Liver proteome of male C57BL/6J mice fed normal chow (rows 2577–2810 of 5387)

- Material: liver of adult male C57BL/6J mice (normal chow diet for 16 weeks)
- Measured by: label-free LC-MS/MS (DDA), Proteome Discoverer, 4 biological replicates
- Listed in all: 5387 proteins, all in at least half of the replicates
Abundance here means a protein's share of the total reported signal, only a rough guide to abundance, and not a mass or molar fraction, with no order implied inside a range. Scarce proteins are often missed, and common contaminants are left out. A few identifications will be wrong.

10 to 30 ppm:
- Abca1 [P41233]
- Acot3 [Q53YL1]
- Acot9 [Q9R0X4]
- Ada [P03958]
- Adck5 [E9PUK2]
- Add1 [Q8K232]
- Akr1c20 [Q8VC77]
- Als2 [Q920R0]
- Arf4 [Q9DD04]
- Ascc2 [Q91WR3]
- Atp6v0a1 [K3W4T3]
- Atrx [Q61687]
- Atxn10 [P28658]
- Bag1 [F6TCF9]
- Bcas2 [Q3U5M2]
- Bccip [Q9CWI3]
- Bst2 [Q8R2Q8]
- Btd [A0A0R4J131]
- Ca8 [P28651]
- Cadm1 [E9PYN1]
- Cbx1 [P83917]
- Ccz1 [Q8C1Y8]
- Cd1d1 [A0A0R4J090]
- Cda [P56389]
- Cdc42ep4 [Q9JM96]
- Chid1 [A0A0R4J242]
- Chil3 [O35744]
- Chmp1a [Q921W0]
- Chmp2a [Q9DB34]
- Cideb [O70303]
- Clcc1 [A2AEM2]
- Clec2d [Q91V08]
- Cmtm4 [Q8CJ61]
- Col18a1 [E9QPX1]
- Commd4 [Q9CQ02]
- Cops7a [Q9CZ04]
- Coq5 [Q9CXI0]
- Cox7a2 [P48771]
- Cpsf1 [Q9EPU4]
- Cpsf6 [H3BJW3]
- Creld2 [Q9CYA0]
- Cutc [Q9D8X1]
- Cux1 [H3BJN3]
- Cygb [Q8BN80]
- Daam1 [Q6ZQ74]
- Ddah2 [Q99LD8]
- Dhx58 [Q99J87]
- Dnajc13 [D4AFX7]
- Dnajc25 [A2ALW5]
- Dnajc8 [A2ALF2]
- Dpm3 [Q9D1Q4]
- Ears2 [Q9CXJ1]
- Edc4 [G5E896]
- Ehd4 [Q1MWP9]
- Eif4g3 [A0A0N4SVL0]
- Emd [O08579]
- Epm2aip1 [Q8VEH5]
- Esrp2 [Q8K0G8]
- Etnk2 [A7MCT6]
- Exosc7 [Q7TMX6]
- Ezr [Q3TCP5]
- Fadd [Q61160]
- Fam210a [Q8BGY7]
- Fam3c [Q6NSU0]
- Fbl [P35550]
- Fbxo6 [Q9QZN4]
- Fcsk [Q7TMC8]
- Fdft1 [P53798]
- Fndc3a [Q8BX90]
- Fus [P56959]
- G0YP42 (Anti-human Langerin 2G3 lambda chain)
- Gadd45gip1 [Q9CR59]
- Galk2 [Q68FH4]
- Ggact [Q923B0]
- Gm21992 [F7BGR7]
- Gnl1 [P36916]
- Golga1 [Q9CW79]
- Gpat3 [Q8C0N2]
- Gpat4 [Q8K2C8]
- Gprin3 [Q8BWS5]
- Grb7 [Q03160]
- Gstm5 [P48774]
- Habp4 [E9QKB2]
- Hcfc1 [Q61191]
- Hexim1 [Q8R409]
- Hook2 [Q7TMK6]
- Hspa14 [Q99M31]
- Hypk [Q9CR41]
- Ifitm3 [Q9CQW9]
- Ighg3 [A0A1Y7VJN6]
- Itgav [A0A0F7IQ06]
- Itpr1 [P11881]
- Khdrbs1 [Q60749]
- Kif21a [E9Q0J5]
- Klkb1 [P26262]
- Lamtor3 [O88653]
- Lclat1 [B0V2Q7]
- Lsp1 [A2A6J7]
- Magoh [P61327]
- Maip1 [Q8BHE8]
- Map7 [D3YWN7]
- Mapk9 [Q5NCK8]
- Mapkapk2 [A0A4P3APB9]
- Marcksl1 [P28667]
- Mboat7 [Q8CHK3]
- Mcts1 [Q9DB27]
- Mical3 [A0A5F8MPU7]
- Mmaa [Q8C7H1]
- Mmgt1 [Q8K273]
- Mob1b [Q3UDM0]
- Mrpl10 [Q3TBW2]
- Mrpl47 [Q8K2Y7]
- Mrpl49 [Q9CQ40]
- Mrps9 [A0A1S6GWG5]
- Mtfr1l [Q9CWE0]
- Myo1e [E9Q634]
- Naa10 [Q540H0]
- Nagk [Q3U2G9]
- Ndrg1 [B7ZWC0]
- Ndufs5 [Q99LY9]
- Nisch [Q80TM9]
- Nme1 [Q5NC81]
- Nmral1 [Q8K2T1]
- Nmt2 [O70311]
- Nudcd1 [Q6PIP5]
- Nudcd2 [Q9CQ48]
- Nudt5 [Q9JKX6]
- Nup62 [Q3TFE2]
- Nutf2 [P61971]
- Osbpl8 [B9EJ86]
- Ostc [Q78XF5]
- Oxnad1 [Q8VE38]
- P01654 (Ig kappa chain V-III region PC 2880/PC 1229)
- Pakap [A2API8]
- Parl [Q5XJY4]
- Pde3b [Q61409]
- Pdk1 [Q8BFP9]
- Pds5a [E9QPI5]
- Pds5b [F8WHU5]
- Pef1 [Q8BFY6]
- Pgghg [Q8BP56]
- Pla2g6 [P97819]
- Plcg1 [Q62077]
- Plpp3 [Q99JY8]
- Pmvk [Q3THA3]
- Pnkd [A0A0R4J1J1]
- Ppat [Q3UGA8]
- Ppl [G5E898]
- Ppp3r1 [Q63810]
- Ppp4r3a [E9Q481]
- Prkaca [P05132]
- Prmt5 [A0A0R4J049]
- Prrc2a [Q7TSC1]
- Psip1 [Q99JF8]
- Pten [A0A024QYR9]
- Ptpmt1 [Q66GT5]
- Ptprf [A2A8L5]
- Qsox1 [Q8BND5]
- Rab4a [P56371]
- Ralb [Q8CCG5]
- Ranbp10 [A9UGK3]
- Rap2c [Q8BU31]
- Raph1 [F2Z3U3]
- Rars2 [Q3U186]
- Rbbp7 [Q60973]
- Rcsd1 [Q3UZA1]
- Rdh13 [Q8CEE7]
- Ripk1 [Q60855]
- Rnf214 [Q8BFU3]
- Rragc [Q99K70]
- Rusf1 [A0A0R4J0B5]
- Rwdd1 [Q9CQK7]
- Serpinb9 [O08797]
- Sf3b6 [P59708]
- Sgk2 [Q9QZS5]
- Sh3glb1 [A0A0G2JEC4]
- Siglec1 [G3X8X6]
- Slc16a7 [O70451]
- Slc17a3 [G3UWD9]
- Slc38a4 [Q8R1S9]
- Slc39a14 [Q75N73]
- Slc4a1ap [E9PX68]
- Slco2a1 [Q3TED0]
- Smap1 [Q91VZ6]
- Smarce1 [O54941]
- Smc1a [Q9CU62]
- Snrpe [P62305]
- Snrpf [Q6NZQ3]
- Sntb2 [Q542S9]
- Snx27 [Q3UHD6]
- Snx4 [Q91YJ2]
- Snx7 [F8WI30]
- Sorbs1 [E9QNA7]
- Spryd7 [Q3TFQ1]
- Srsf4 [Q542V3]
- Stam [Q3UMC8]
- Steap3 [A0A0R4J1G9]
- Stk38 [Q91VJ4]
- Strn [O55106]
- Sult1c2 [Q9D939]
- Sumo3 [G3UZA7]
- Supt5h [O55201]
- Surf1 [Q3U3J6]
- Tars2 [Q3UQ84]
- Tbc1d9b [Q5SVR0]
- Tex264 [E9Q137]
- Tfrc [Q62351]
- Timm21 [Q8CCM6]
- Timm29 [Q8BGX2]
- Tmem120a [Q8C1E7]
- Tmem126a [Q9D8Y1]
- Tmem19 [Q91W52]
- Tmem9 [Q9CR23]
- Tpm2 [A2AIM4]
- Trappc8 [A0A286YCX6]
- Tsc22d2 [E9Q7M2]
- Tut7 [Q5BLK4]
- Ube2i [P63280]
- Ube2l6 [Q9QZU9]
- Usp19 [J3KMM1]
- Vasp [P70460]
- Vmp1 [Q99KU0]
- Vps16 [G3X8X7]
- Vps18 [Q8R307]
- Vps28 [Q9D1C8]
- Vps37b [Q8R0J7]
- Vsig4 [F6TUL9]
- Washc5 [Q8C2E7]
- Wasl [Q7TPN5]
- Yap1 [P46938]
- Ylpm1 [D3YWX2]
- Ythdf2 [Q91YT7]
- Zfyve1 [Q810J8]
- Znfx1 [Q8R151]